# lron-8 (ELRR (Extracellular Leucine-Rich Repeat) ONly) in Caenorhabditis elegans

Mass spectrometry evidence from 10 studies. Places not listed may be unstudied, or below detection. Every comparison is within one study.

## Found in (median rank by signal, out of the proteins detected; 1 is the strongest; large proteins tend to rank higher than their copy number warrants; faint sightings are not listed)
young adult; no. 2600 of 5200 (2 studies)
whole organism; no. 2900 of 5200 (2 studies, 2400 to 3400)
whole animal; no. 3500 of 5500 (2 studies, 3400 to 3500)

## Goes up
whole adult Caenorhabditis elegans worms fed E. coli HT115 | ncl-1 RNAi vs control RNAi at adult day 12 | 1.9x (n=5)

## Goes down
whole L1 larvae of Caenorhabditis elegans lin-52(n771) mutants | UV-B (60 mJ/cm2, 6 h) vs mock treatment | 3.2x (n=5)
insoluble protein aggregates from Caenorhabditis elegans | day 6 vs day 0, wild type | quantified only in wt D0 (n=3)
whole adult C. elegans worms | day 5 vs day 1 of adulthood, wild type | quantified only in WT day 1 (n=4)
whole adult Caenorhabditis elegans worms fed E. coli HT115 | adult day 12 vs adult day 2, both control RNAi | 2.6x (n=5)